## Mus musculus Tmem221 – Transmembrane protein 221

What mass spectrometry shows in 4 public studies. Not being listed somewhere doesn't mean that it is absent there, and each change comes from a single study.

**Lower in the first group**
methyl beta-cyclodextrin (24 h) vs vehicle, in membrane fraction of bone marrow cells from INR leukemic mice cultured ex vivo: 1.9x (n=3)
CYLD-deficient vs wild-type, day 3 of reprogramming, in mouse embryonic fibroblasts and early iPSC colonies during reprogramming with Yamanaka factors: quantified only in WT day 3 (n=3)

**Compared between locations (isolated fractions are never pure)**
pDC vs cDC1, in Mus musculus: quantified only in pDC (n=4)
pDC vs cDC2, in Mus musculus: quantified only in pDC (n=4)

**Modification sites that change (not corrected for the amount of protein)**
S190 phosphorylation (Q8K071): 32 °C vs 37 °C, both in 350 mOsm/l medium, in quiescent primary lung fibroblasts from mice, grown to confluence in culture: 1.8x lower (n=2)